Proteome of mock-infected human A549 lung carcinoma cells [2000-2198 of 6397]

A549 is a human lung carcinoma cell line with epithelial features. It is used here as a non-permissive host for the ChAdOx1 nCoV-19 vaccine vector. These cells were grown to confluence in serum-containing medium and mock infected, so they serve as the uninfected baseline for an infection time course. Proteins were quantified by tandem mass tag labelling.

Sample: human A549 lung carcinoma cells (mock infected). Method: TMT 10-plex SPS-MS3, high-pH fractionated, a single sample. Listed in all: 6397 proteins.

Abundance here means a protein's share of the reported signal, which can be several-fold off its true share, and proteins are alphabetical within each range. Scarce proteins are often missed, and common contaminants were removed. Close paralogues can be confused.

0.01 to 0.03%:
symbol	description
ABRAXAS2	BRISC complex subunit Abraxas 2
ACTL6A	Actin-like protein 6A
AFG2B	ATPase family gene 2 protein homolog B
ANAPC7	Anaphase-promoting complex subunit 7
APP	Amyloid-beta precursor protein
ARHGAP17	Rho GTPase-activating protein 17
ARHGAP18	Rho GTPase-activating protein 18
ASAP1	Arf-GAP with SH3 domain, ANK repeat and PH domain-containing protein 1
ATE1	Arginyl-tRNA--protein transferase 1
ATG16L1	Autophagy-related protein 16-1
ATP6AP1	V-type proton ATPase subunit S1
BCL2L2	Bcl-2-like protein 2
BUB1B	Mitotic checkpoint serine/threonine-protein kinase BUB1 beta
BUD31	Protein BUD31 homolog
CAMSAP1	Calmodulin-regulated spectrin-associated protein 1
CAV2	Caveolin-2
CC2D1A	Coiled-coil and C2 domain-containing protein 1A
CC2D1B	Coiled-coil and C2 domain-containing protein 1B
CCDC25	Coiled-coil domain-containing protein 25
CCNB1	G2/mitotic-specific cyclin-B1
CD2BP2	CD2 antigen cytoplasmic tail-binding protein 2
CD46	Membrane cofactor protein
CHLSN	Protein cholesin
CHMP2B	Charged multivesicular body protein 2b
CHMP7	Charged multivesicular body protein 7
CHUK	Inhibitor of nuclear factor kappa-B kinase subunit alpha
CLPTM1L	Lipid scramblase CLPTM1L
CLTB	Clathrin light chain B
COX5A	Cytochrome c oxidase subunit 5A, mitochondrial
CPT2	Carnitine O-palmitoyltransferase 2, mitochondrial
CRKL	Crk-like protein
CSNK1G3	Casein kinase I isoform gamma-3
CSNK2A2	Casein kinase II subunit alpha'
CSTB	Cystatin-B
CTBP2	C-terminal-binding protein 2
CWC22	Pre-mRNA-splicing factor CWC22 homolog
CXADR	Coxsackievirus and adenovirus receptor
CYP4F11	Cytochrome P450 4F11
DDAH2	Putative hydrolase DDAH2
DDX49	Probable ATP-dependent RNA helicase DDX49
DDX52	Probable ATP-dependent RNA helicase DDX52
DHPS	Deoxyhypusine synthase
DLG5	Disks large homolog 5
DMXL2	DmX-like protein 2
DNAJC1	DnaJ homolog subfamily C member 1
EDC3	Enhancer of mRNA-decapping protein 3
EIF2B4	Translation initiation factor eIF2B subunit delta
EIF2D	Eukaryotic translation initiation factor 2D
ELMO2	Engulfment and cell motility protein 2
ELOC	Elongin-C
ELP2	Elongator complex protein 2
ERLEC1	Endoplasmic reticulum lectin 1
ERLIN1	Erlin-1
EXOSC2	Exosome complex component RRP4
FAM91A1	Protein FAM91A1
FAR1	Fatty acyl-CoA reductase 1
GABPA	GA-binding protein alpha chain
GATAD2A	Transcriptional repressor p66-alpha
GET3	ATPase GET3
GLE1	mRNA export factor GLE1
GNS	N-acetylglucosamine-6-sulfatase
GORASP2	Golgi reassembly-stacking protein 2
GRWD1	Glutamate-rich WD repeat-containing protein 1
GTF2F2	General transcription factor IIF subunit 2
GTF3C5	General transcription factor 3C polypeptide 5
HAUS6	HAUS augmin-like complex subunit 6
HIBCH	3-hydroxyisobutyryl-CoA hydrolase, mitochondrial
HMGN1	Non-histone chromosomal protein HMG-14
HPS3	BLOC-2 complex member HPS3
HPS6	BLOC-2 complex member HPS6
HSBP1	Heat shock factor-binding protein 1
IFT74	Intraflagellar transport protein 74 homolog
ILVBL	2-hydroxyacyl-CoA lyase 2
INTS3	Integrator complex subunit 3
IPO11	Importin-11
IQGAP3	Ras GTPase-activating-like protein IQGAP3
ITCH	E3 ubiquitin-protein ligase Itchy homolog
IWS1	Protein IWS1 homolog
JMJD6	Bifunctional arginine demethylase and lysyl-hydroxylase JMJD6
KIDINS220	Kinase D-interacting substrate of 220 kDa
KNOP1	Lysine-rich nucleolar protein 1
KRR1	KRR1 small subunit processome component homolog
LRRFIP2	Leucine-rich repeat flightless-interacting protein 2
LSM2	U6 snRNA-associated Sm-like protein LSm2
LYN	Tyrosine-protein kinase Lyn
MALT1	Mucosa-associated lymphoid tissue lymphoma translocation protein 1
MARCKSL1	MARCKS-related protein
MCU	Calcium uniporter protein, mitochondrial
MFN1	Mitofusin-1
MOV10	Helicase MOV-10
MPDZ	Multiple PDZ domain protein
MRI1	Methylthioribose-1-phosphate isomerase
MRPL15	Large ribosomal subunit protein uL15m
MRPL38	Large ribosomal subunit protein mL38
MRPL4	Large ribosomal subunit protein uL4m
MRPL58	Large ribosomal subunit protein mL62
MRPS23	Small ribosomal subunit protein mS23
MTHFS	5-formyltetrahydrofolate cyclo-ligase
NAGK	N-acetyl-D-glucosamine kinase
NBAS	NBAS subunit of NRZ tethering complex
NCBP3	Nuclear cap-binding protein subunit 3
NDRG3	Protein NDRG3
NDUFA2	NADH dehydrogenase [ubiquinone] 1 alpha subcomplex subunit 2
NDUFAF7	Protein arginine methyltransferase NDUFAF7, mitochondrial
NELFE	Negative elongation factor E
NENF	Neudesin
NFKB1	Nuclear factor NF-kappa-B p105 subunit
NHERF2	Na(+)/H(+) exchange regulatory cofactor NHE-RF2
NIPBL	Nipped-B-like protein
NIPSNAP1	Protein NipSnap homolog 1
NLE1	Notchless protein homolog 1
NOP9	Nucleolar protein 9
NPC1	NPC intracellular cholesterol transporter 1
NRBP1	Nuclear receptor-binding protein
NRP1	Neuropilin-1
NSUN5	28S rRNA (cytosine-C(5))-methyltransferase
NUP54	Nucleoporin p54
NUP62	Nuclear pore glycoprotein p62
OCIAD1	OCIA domain-containing protein 1
PACS1	Phosphofurin acidic cluster sorting protein 1
PARVA	Alpha-parvin
PCCA	Propionyl-CoA carboxylase alpha chain, mitochondrial
PIGS	GPI-anchor transamidase component PIGS
PLCB3	1-phosphatidylinositol 4,5-bisphosphate phosphodiesterase beta-3
PLCG1	1-phosphatidylinositol 4,5-bisphosphate phosphodiesterase gamma-1
PLPBP	Pyridoxal phosphate homeostasis protein
POGZ	Pogo transposable element with ZNF domain
POLDIP2	Polymerase delta-interacting protein 2
POLE	DNA polymerase epsilon catalytic subunit A
PPFIBP2	Liprin-beta-2
PPP1R9B	Neurabin-2
PPP2R5A	Serine/threonine-protein phosphatase 2A 56 kDa regulatory subunit alpha isoform
PPP4R1	Serine/threonine-protein phosphatase 4 regulatory subunit 1
PPP6R1	Serine/threonine-protein phosphatase 6 regulatory subunit 1
PRC1	Protein regulator of cytokinesis 1
PRORP	Mitochondrial ribonuclease P catalytic subunit
PRPSAP1	Phosphoribosyl pyrophosphate synthase-associated protein 1
PTPN2	Tyrosine-protein phosphatase non-receptor type 2
RABL6	Rab-like protein 6
RBM12B	RNA-binding protein 12B
RBM34	RNA-binding protein 34
RCL1	RNA 3'-terminal phosphate cyclase-like protein
RETSAT	All-trans-retinol 13,14-reductase
RFC2	Replication factor C subunit 2
RTCA	RNA 3'-terminal phosphate cyclase
SAMD4B	Protein Smaug homolog 2
SCAMP3	Secretory carrier-associated membrane protein 3
SDC1	Syndecan-1
SEC24A	Protein transport protein Sec24A
SENP3	Sentrin-specific protease 3
SEPHS1	Selenide, water dikinase 1
SF3B5	Splicing factor 3B subunit 5
SF3B6	Splicing factor 3B subunit 6
SHC1	SHC-transforming protein 1
SLC2A1	Solute carrier family 2, facilitated glucose transporter member 1
SLC7A11	Cystine/glutamate transporter
SMAD2	Mothers against decapentaplegic homolog 2
SMARCE1	SWI/SNF-related matrix-associated actin-dependent regulator of chromatin subfamily E member 1
SNAP23	Synaptosomal-associated protein 23
SNAPIN	SNARE-associated protein Snapin
SNX17	Sorting nexin-17
SNX3	Sorting nexin-3
SPAG5	Sperm-associated antigen 5
SPEN	Msx2-interacting protein
SPRYD4	SPRY domain-containing protein 4
SRI	Sorcin
SRP14	Signal recognition particle 14 kDa protein
SRSF10	Serine/arginine-rich splicing factor 10
SRSF11	Serine/arginine-rich splicing factor 11
STAMBP	STAM-binding protein
STK38	Serine/threonine-protein kinase 38
STRBP	Spermatid perinuclear RNA-binding protein
TACC3	Transforming acidic coiled-coil-containing protein 3
TCAF1	TRPM8 channel-associated factor 1
TFB2M	Dimethyladenosine transferase 2, mitochondrial
TIMM23	Mitochondrial import inner membrane translocase subunit Tim23
TM9SF4	Transmembrane 9 superfamily member 4
TRIM33	E3 ubiquitin-protein ligase TRIM33
TRIP4	Activating signal cointegrator 1
TSEN34	tRNA-splicing endonuclease subunit Sen34
TTC4	Tetratricopeptide repeat protein 4
TWF2	Twinfilin-2
UBQLN4	Ubiquilin-4
UBR2	E3 ubiquitin-protein ligase UBR2
UNC93B1	Protein unc-93 homolog B1
USP3	Ubiquitin carboxyl-terminal hydrolase 3
UXT	Protein UXT
VAV2	Guanine nucleotide exchange factor VAV2
VCAN	Versican core protein
VPS33B	Vacuolar protein sorting-associated protein 33B
VPS53	Vacuolar protein sorting-associated protein 53 homolog
WASF2	Actin-binding protein WASF2
WASL	Actin nucleation-promoting factor WASL
WDR62	WD repeat-containing protein 62
WTAP	Pre-mRNA-splicing regulator WTAP
YARS2	Tyrosine--tRNA ligase, mitochondrial
ZMPSTE24	CAAX prenyl protease 1 homolog
ZNF326	DBIRD complex subunit ZNF326
ZRANB2	Zinc finger Ran-binding domain-containing protein 2